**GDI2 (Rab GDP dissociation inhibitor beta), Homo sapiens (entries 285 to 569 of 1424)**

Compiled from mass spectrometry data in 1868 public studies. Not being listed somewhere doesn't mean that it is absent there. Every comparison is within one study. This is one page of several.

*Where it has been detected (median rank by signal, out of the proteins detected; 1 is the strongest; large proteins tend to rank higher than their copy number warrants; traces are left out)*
* HT-29 cells: no. 200 of 7100 (6 studies, 120 to 420)
* HepG2 cells: no. 180 of 5700 (22 studies, middle half 120 to 240)
* WM239A cells: no. 200 of 7200 (1 study)
* stem cell-derived islets: no. 160 of 4700 (1 study)
* stem cell-derived cardiomyocyte aggregates: no. 150 of 4000 (1 study)
* SW1463 cells: no. 220 of 8600 (1 study)
* RPTEC/TERT1 cells: no. 140 of 3300 (2 studies, 120 to 160)
* UPMM3 cells: no. 140 of 3200 (1 study)
* THP-1 cells (Homo sapiens with Semliki Forest virus): no. 170 of 4900 (1 study)
* LM3 cells: no. 170 of 5300 (1 study)
* umbilical vein endothelial cells: no. 150 of 4100 (6 studies, 100 to 270)
* tumor interstitial fluid: no. 88 of 1400 (2 studies, 73 to 100)
* Merkel cell carcinoma xenograft tumor (Homo sapiens with Mus musculus): no. 250 of 11000 (1 study)
* KGN cells: no. 150 of 4100 (3 studies, 97 to 220)
* exocrine pancreas: no. 180 of 5800 (2 studies, 160 to 210)
* ovarian clear cell carcinoma cells: no. 190 of 6100 (1 study)
* low-grade serous ovarian carcinoma cell lines: no. 180 of 5500 (1 study)
* olfactory neuroepithelial cells: no. 130 of 2900 (1 study)
* SK-HEP-1 cells: no. 150 of 3600 (1 study)
* luminal progenitor cells: no. 180 of 5800 (1 study)
* skin fibroblasts: no. 150 of 3900 (10 studies, middle half 120 to 200)
* urothelial tumoroids: no. 150 of 3800 (1 study)
* NCI-H1568 cells: no. 210 of 7200 (1 study)
* peripheral blood mononuclear cells: no. 190 of 5900 (5 studies, 100 to 250)
* pancreatic islets: no. 170 of 4700 (3 studies, 98 to 220)
* SUP-T1 cells: no. 130 of 2700 (2 studies, 110 to 140)
* 293T cells: no. 180 of 5400 (2 studies, 130 to 230)
* jejunal mucosa: no. 200 of 6400 (1 study)
* pancreatic tumor: no. 180 of 5100 (4 studies, 160 to 210)
* Ishikawa cells: no. 180 of 5400 (2 studies, 150 to 210)
* pancreatic tumor epithelium: no. 140 of 3200 (1 study)
* SW620 cells: no. 180 of 5000 (6 studies, 130 to 260)
* SUM159PT cells: no. 190 of 5600 (6 studies, 140 to 300)
* NCH82 cells: no. 130 of 2600 (1 study)
* A549 cells (Homo sapiens with Human adenovirus C serotype 5): no. 190 of 5600 (1 study)
* teratoma: no. 150 of 3400 (1 study)
* SW480 cells: no. 200 of 6500 (9 studies, middle half 150 to 270)
* MDA-MB-231 cells: no. 160 of 4100 (39 studies, middle half 98 to 220)
* Capan-2 cells: no. 120 of 2400 (3 studies, 110 to 160)
* ileum: no. 150 of 3500 (1 study)
* Calu-3 cells (Homo sapiens with Severe acute respiratory syndrome coronavirus 2): no. 220 of 7400 (4 studies, 110 to 340)
* tumor pericytes: no. 190 of 5600 (1 study)
* NUGC cells: no. 120 of 2200 (1 study)
* prostate cancer organoids: no. 210 of 7100 (1 study)
* A549 cells (Homo sapiens with Severe acute respiratory syndrome coronavirus 2): no. 160 of 4100 (4 studies, 91 to 270)
* cancer-associated fibroblasts: no. 210 of 6700 (2 studies, 140 to 280)
* myoblasts (Homo sapiens with Zika virus): no. 150 of 3300 (1 study)
* SW48 cells: no. 150 of 3400 (1 study)
* KM12C cells: no. 210 of 6800 (1 study)
* colon: no. 170 of 4300 (9 studies, middle half 120 to 280)
* aortic endothelial cells: no. 200 of 6100 (2 studies, 160 to 240)
* MAST109 cells: no. 240 of 8700 (1 study)
* upper respiratory tract swabs (Homo sapiens with Severe acute respiratory syndrome coronavirus 2): no. 89 of 1200 (1 study)
* 293T cells (Homo sapiens with Severe acute respiratory syndrome coronavirus 2): no. 220 of 7600 (1 study)
* WPMY-1 cells: no. 140 of 3100 (1 study)
* colorectal tumor: no. 160 of 4000 (5 studies, 73 to 180)
* Hs 766T cells: no. 130 of 2400 (2 studies, 99 to 150)
* THP-1 cells: no. 170 of 4400 (19 studies, middle half 110 to 230)
* T cells: no. 160 of 3700 (7 studies, 130 to 260)
* HUVEC-CS cells: no. 200 of 5900 (1 study)
* A549-ACE2 cells (Homo sapiens with Severe acute respiratory syndrome coronavirus 2): no. 200 of 5700 (3 studies, 200 to 240)
* LUHMES cells: no. 180 of 4700 (2 studies, 150 to 210)
* frontal lobe: no. 140 of 3000 (1 study)
* meningioma: no. 85 of 1100 (3 studies, 63 to 120)
* midbrain organoids: no. 170 of 4400 (2 studies, 47 to 300)
* neural stem cell spheroids: no. 130 of 2600 (1 study)
* articular chondrocytes: no. 160 of 4000 (2 studies, 110 to 220)
* blood outgrowth endothelial cells: no. 240 of 8300 (1 study)
* A375 cells: no. 190 of 5500 (15 studies, middle half 160 to 280)
* regulatory T cells: no. 150 of 3100 (1 study)
* jejunal enterocytes: no. 210 of 6200 (1 study)
* colorectal cancer organoids: no. 180 of 4600 (4 studies, 87 to 350)
* U937 cells: no. 190 of 5400 (6 studies, 100 to 250)
* Mast97 cells: no. 250 of 8700 (1 study)
* liver endothelial cells: no. 240 of 8400 (1 study)
* RPMI-8226 cells: no. 190 of 4900 (3 studies, 170 to 300)
* PSN1 cells: no. 250 of 8900 (1 study)
* VCaP cells: no. 210 of 6300 (2 studies, 160 to 270)
* BT-20 cells: no. 210 of 6000 (2 studies, 140 to 280)
* HEK293T cells (Homo sapiens with Severe acute respiratory syndrome coronavirus 2): no. 200 of 5200 (1 study)
* TIG-3 cells: no. 220 of 6700 (1 study)
* CHLA-266 cells: no. 140 of 2700 (1 study)
* HFF cells infected with parasites (Toxoplasma gondii with Homo sapiens): no. 170 of 4000 (1 study)
* high-grade glioma: no. 160 of 3500 (2 studies, 80 to 240)
* PC-3 cells: no. 210 of 5800 (10 studies, middle half 200 to 240)
* GAMG cells: no. 230 of 7000 (2 studies, 210 to 240)
* Huh1 cells: no. 210 of 5900 (2 studies, 190 to 220)
* skin organoid epidermis: no. 230 of 7100 (1 study)
* iPSC-derived retinal pigment epithelium: no. 240 of 7600 (1 study)
* ACHN cells: no. 160 of 3400 (1 study)
* neuroepithelial stem cells: no. 160 of 3200 (1 study)
* tonsil: no. 160 of 3600 (2 studies, 100 to 230)
* HFE cells: no. 110 of 1700 (1 study)
* lung endothelial cells: no. 250 of 8500 (1 study)
* breast tumor: no. 160 of 3200 (9 studies, middle half 130 to 160)
* UPMM2 cells: no. 150 of 3000 (1 study)
* right ventricle myocardium: no. 140 of 2600 (1 study)
* LPS141 cells: no. 220 of 6600 (1 study)
* embryoid bodies: no. 230 of 7200 (1 study)
* skin-derived mast cells: no. 180 of 4100 (1 study)
* CD4+ T cells: no. 140 of 2700 (5 studies, 96 to 1300)
* endothelial cells: no. 140 of 2700 (2 studies, 51 to 230)
* endothelial colony forming cells: no. 250 of 8300 (1 study)
* HUVEC: no. 220 of 6000 (7 studies, 75 to 360)
* liver metastasis: no. 230 of 7000 (1 study)
* SK-OV-3 cells: no. 170 of 3900 (5 studies, 97 to 210)
* BT-549 cells: no. 210 of 5900 (4 studies, 58 to 440)
* ChiPS4 cells: no. 170 of 3900 (1 study)
* astrocytes: no. 180 of 4000 (3 studies, 130 to 600)
* Ewing sarcoma cells: no. 240 of 7300 (1 study)
* brain endothelial cells: no. 260 of 8500 (1 study)
* kidney endothelial cells: no. 260 of 8500 (1 study)
* HFF-1 cells (Homo sapiens with Monkeypox virus): no. 160 of 3000 (1 study)
* SKM-1 cells: no. 220 of 6000 (1 study)
* SUIT-2 cells: no. 140 of 2300 (2 studies, 130 to 140)
* conventional CD4+ T cells: no. 150 of 3000 (1 study)
* gastric cancer cell lines: no. 240 of 7500 (1 study)
* dermal microvascular endothelial cells: no. 230 of 6700 (2 studies, 210 to 250)
* adrenal gland: no. 220 of 6300 (3 studies, 200 to 290)
* BxPC-3 cells: no. 160 of 3300 (3 studies, 130 to 160)
* bronchial epithelial cells (Homo sapiens with Severe acute respiratory syndrome coronavirus 2): no. 210 of 5400 (1 study)
* LNCaP cells: no. 200 of 5000 (8 studies, middle half 160 to 260)
* bronchial epithelial cells (Homo sapiens with Severe acute respiratory syndrome-related coronavirus): no. 210 of 5400 (1 study)
* stem cell-derived cerebral organoids: no. 210 of 5600 (1 study)
* air-liquid interface bronchial epithelial cultures (Homo sapiens with Rhinovirus C): no. 120 of 1900 (1 study)
* EA.hy926 cells: no. 250 of 7900 (2 studies, 250 to 260)
* telencephalic organoids: no. 220 of 5900 (1 study)
* hematopoietic stem cells: no. 170 of 3500 (1 study)
* ML-2 cells: no. 220 of 5800 (1 study)
* U251 cells: no. 210 of 5400 (3 studies, 120 to 270)
* NB1 cells: no. 260 of 8300 (2 studies, 160 to 370)
* A549-ACE2 cells: no. 220 of 5700 (3 studies, 200 to 250)
* 3D intestinal model: no. 95 of 1100 (1 study)
* platelets: no. 160 of 3100 (7 studies, 120 to 290)
* jejunal enteroids: no. 240 of 6700 (1 study)
* peripheral blood AML blasts: no. 220 of 5500 (1 study)
* SiHa cells (Homo sapiens with Human papillomavirus type 16): no. 180 of 3900 (1 study)
* Huh7 cells (Homo sapiens with Severe acute respiratory syndrome coronavirus 2): no. 220 of 5900 (2 studies, 110 to 340)
* giant cell tumor of bone cells: no. 250 of 7000 (1 study)
* CD8+ T cells: no. 140 of 2400 (4 studies, 120 to 200)
* NLF cells: no. 180 of 3600 (1 study)
* gingival crevicular fluid (Homo sapiens with microbial community): no. 150 of 2500 (1 study)
* HFF-1 cells: no. 200 of 4700 (4 studies, 140 to 300)
* H292 cells: no. 120 of 1700 (1 study)
* bone marrow plasma cells: no. 210 of 4900 (2 studies, 170 to 240)
* nasal mucosa: no. 150 of 2400 (2 studies, 130 to 160)
* UPMD2 cells: no. 170 of 3200 (1 study)
* trophectoderm stem cells: no. 160 of 3000 (1 study)
* HT-1080 cells: no. 210 of 5000 (5 studies, 140 to 260)
* RD cells (Homo sapiens with Enterovirus A71): no. 150 of 2600 (1 study)
* LN-229 cells: no. 130 of 2000 (2 studies, 43 to 220)
* cervical squamous cell carcinoma cells: no. 240 of 6300 (1 study)
* entorhinal cortex: no. 210 of 4800 (1 study)
* intervertebral disc: no. 110 of 1400 (1 study)
* pancreas: no. 150 of 2600 (7 studies, 130 to 520)
* NCI-H1975 cells: no. 220 of 5500 (2 studies, 210 to 230)
* HPAF-II cells: no. 160 of 2700 (3 studies, 120 to 230)
* pancreatic stellate cells: no. 160 of 2600 (2 studies, 130 to 180)
* aortic valve: no. 190 of 3800 (1 study)
* H4 cells: no. 220 of 5100 (1 study)
* KCNR cells: no. 280 of 8700 (1 study)
* A375R cells: no. 230 of 5600 (1 study)
* soleus muscle: no. 210 of 4700 (2 studies, 160 to 260)
* A549-ACE2 cells (Homo sapiens with Severe acute respiratory syndrome-related coronavirus): no. 230 of 5700 (1 study)
* intestinal organoid monolayers (Homo sapiens with microbial community): no. 240 of 6300 (1 study)
* pancreatic tumor stroma: no. 140 of 1900 (1 study)
* epithelium overlying fibroblastic foci: no. 160 of 2500 (1 study)
* PANC-1 cells: no. 190 of 3800 (8 studies, middle half 170 to 240)
* intervertebral disc (Homo sapiens with Mycobacterium tuberculosis): no. 120 of 1400 (1 study)
* occipital cortex: no. 190 of 3800 (1 study)
* colon cancer cells: no. 240 of 6100 (1 study)
* cardiac fibroblasts: no. 180 of 3200 (2 studies, 89 to 260)
* ARPE-19 cells: no. 250 of 6600 (2 studies, 240 to 260)
* infrarenal aorta: no. 150 of 2300 (1 study)
* hCMEC/D3 cells: no. 230 of 5500 (2 studies, 200 to 260)
* iPSC-derived neural stem cells (Homo sapiens with Zika virus): no. 120 of 1500 (1 study)
* H1299 cells: no. 270 of 7300 (3 studies, 240 to 480)
* uterine fluid: no. 150 of 2400 (1 study)
* HEK293 cells: no. 220 of 5200 (53 studies, middle half 170 to 340)
* aortic smooth muscle cells: no. 230 of 5300 (1 study)
* macrophages: no. 190 of 3600 (2 studies, 87 to 290)
* 451Lu cells: no. 200 of 4000 (1 study)
* OE33 cells: no. 210 of 4600 (2 studies, 170 to 250)
* LNCaP-abl cells: no. 140 of 1900 (1 study)
* SF188 cells: no. 170 of 2800 (1 study)
* B cells: no. 170 of 2900 (3 studies, 56 to 280)
* HPNE cells: no. 160 of 2600 (2 studies, 140 to 180)
* iPSC-derived cardiomyocytes: no. 220 of 4600 (8 studies, middle half 160 to 370)
* SK-N-SH cells (Homo sapiens with West Nile virus): no. 180 of 3200 (1 study)
* HPAC cells: no. 160 of 2400 (3 studies, 100 to 160)
* OVSAHO cells: no. 220 of 5000 (1 study)
* CD3+ T cells: no. 180 of 3100 (1 study)
* HGEK-16 gingival keratinocytes (Homo sapiens with Aggregatibacter aphrophilus with Aggregatibacter actinomycetemcomitans): no. 180 of 3300 (1 study)
* small airway: no. 160 of 2600 (1 study)
* blood neutrophils: no. 190 of 3500 (10 studies, middle half 140 to 210)
* intrahepatic cholangiocarcinoma cell lines: no. 170 of 2700 (1 study)
* JSQ-3 cells: no. 180 of 3300 (1 study)
* 786-O cells: no. 130 of 1600 (3 studies, 120 to 170)
* SK-N-SH cells (Homo sapiens with Japanese encephalitis virus): no. 180 of 3200 (1 study)
* AGS cells: no. 240 of 5300 (3 studies, 220 to 320)
* metastatic pancreatic ductal adenocarcinoma tumor: no. 270 of 7000 (1 study)
* QBI-293 cells: no. 270 of 7000 (1 study)
* HEK293T cells: no. 230 of 5100 (48 studies, middle half 180 to 310)
* trophectoderm-like cells: no. 300 of 8600 (1 study)
* leukemic stem/progenitor cells: no. 290 of 7800 (1 study)
* SeAx cells: no. 190 of 3500 (1 study)
* SK-N-BE(2)-C cells: no. 230 of 4700 (1 study)
* thoracic aorta: no. 270 of 6800 (1 study)
* synovial fibroblasts: no. 150 of 2200 (3 studies, 50 to 820)
* thrombus: no. 140 of 1800 (2 studies, 58 to 220)
* BEAS-2B cells: no. 170 of 2500 (3 studies, 140 to 420)
* VL-17A cells: no. 260 of 6100 (1 study)
* ovarian carcinoma: no. 220 of 4400 (1 study)
* transplanted colon organoids: no. 230 of 4700 (1 study)
* bile: no. 150 of 2000 (2 studies)
* HEL cells: no. 250 of 5500 (1 study)
* Caki-1 cells: no. 160 of 2200 (3 studies, 70 to 270)
* Huh7 xenograft tumor (Homo sapiens with Mus musculus): no. 220 of 4400 (1 study)
* 22Rv1 cells: no. 240 of 5100 (9 studies, middle half 200 to 370)
* U1 cells (Homo sapiens with Human immunodeficiency virus 1): no. 270 of 6400 (1 study)
* cerebellar cortex: no. 110 of 1100 (2 studies, 78 to 150)
* gingival crevicular fluid: no. 100 of 880 (1 study)
* keratinocytes: no. 220 of 4100 (6 studies, 130 to 280)
* C-28/I2 cells: no. 210 of 3800 (1 study)
* K029A cells: no. 280 of 6600 (1 study)
* A2780 cells: no. 270 of 6100 (4 studies, 73 to 390)
* foreskin fibroblasts: no. 190 of 3000 (3 studies, 100 to 380)
* iris: no. 180 of 2800 (1 study)
* HaCaT cells (Homo sapiens with Human alphaherpesvirus 1): no. 260 of 5800 (1 study)
* SH-SY5Y cells: no. 290 of 7100 (16 studies, middle half 170 to 410)
* anterior lens capsule: no. 250 of 5500 (1 study)
* MKN cells: no. 160 of 2200 (1 study)
* NT2 cells: no. 270 of 6100 (2 studies, 250 to 290)
* PL-21 cells: no. 260 of 5700 (1 study)
* umbilical cord blood: no. 160 of 2200 (1 study)
* SNU-387 cells: no. 270 of 6300 (2 studies, 190 to 360)
* iPSC-derived neural cells: no. 320 of 8300 (1 study)
* HaCaT cells: no. 170 of 2300 (10 studies, middle half 130 to 200)
* liver: no. 240 of 4700 (21 studies, middle half 170 to 320)
* MM6 cells: no. 270 of 5900 (1 study)
* colon submucosa/wall: no. 190 of 3000 (1 study)
* SGBS preadipocytes: no. 180 of 2600 (1 study)
* DKFZ-BT66 cells: no. 260 of 5700 (1 study)
* T-ALL cells: no. 240 of 4800 (2 studies, 130 to 360)
* C-33 A cells: no. 130 of 1400 (1 study)
* SK-N-SH cells: no. 200 of 3300 (1 study)
* H441 cells: no. 300 of 7600 (3 studies, 300 to 940)
* hepatic stellate cells: no. 280 of 6400 (1 study)
* intermediate monocytes: no. 220 of 4100 (1 study)
* lymphoma cell lines: no. 330 of 9100 (1 study)
* Mono-Mac-6 cells: no. 270 of 6000 (1 study)
* granulosa cells: no. 220 of 4000 (4 studies, 120 to 380)
* ocular surface: no. 140 of 1600 (1 study)
* pancreatic cancer cells: no. 280 of 6300 (3 studies, 190 to 790)
* SK-MEL-28 cells: no. 300 of 7000 (2 studies, 200 to 390)
* MCF7 and T47D cells: no. 310 of 7400 (1 study)
* 3D intestinal model (Homo sapiens with Entamoeba histolytica): no. 120 of 1200 (1 study)
* PNT1A cells: no. 260 of 5300 (1 study)
* HMEC-1 cells: no. 210 of 3300 (1 study)
* ventricular zone: no. 180 of 2600 (1 study)
* neuroblastoma cells: no. 140 of 1600 (3 studies, 99 to 230)
* mesenchymal stem cells: no. 250 of 4800 (4 studies, 110 to 1000)
* ES-2 cells: no. 250 of 4800 (1 study)
* stratum corneum: no. 210 of 3500 (1 study)
* substantia nigra: no. 200 of 3200 (4 studies, 97 to 320)
* DU145 cells: no. 290 of 6200 (2 studies, 200 to 370)
* prostate cancer cells: no. 240 of 4500 (4 studies, 230 to 880)
* iPSC-derived podocytes: no. 210 of 3400 (1 study)
* IMR-32 cells: no. 200 of 3200 (1 study)
* bone marrow: no. 230 of 3800 (2 studies, 190 to 260)
* lung: no. 200 of 3100 (11 studies, middle half 140 to 220)
* testicular peritubular cells: no. 180 of 2600 (2 studies, 150 to 220)
* circulating osteoprogenitor cells: no. 200 of 2900 (1 study)
* medulloblastoma: no. 320 of 7700 (2 studies, 220 to 420)
* fibroblasts: no. 280 of 5700 (6 studies, 130 to 470)
* Flp-In T-REx 293 cells: no. 340 of 8300 (1 study)
* CaOV3 cells: no. 260 of 5000 (1 study)
* SW1710 cells: no. 190 of 2500 (1 study)
* subcutaneous adipose tissue: no. 210 of 3100 (4 studies, 140 to 420)
* MD55A3 cells: no. 320 of 7700 (1 study)
* blood platelets: no. 160 of 1900 (3 studies, 130 to 230)
* bone marrow leukemic blasts: no. 170 of 2200 (1 study)
* T24 cells: no. 200 of 3000 (3 studies, 180 to 1400)
* cartilage chondrocytes: no. 210 of 3100 (1 study)
* retina: no. 240 of 4100 (2 studies, 140 to 340)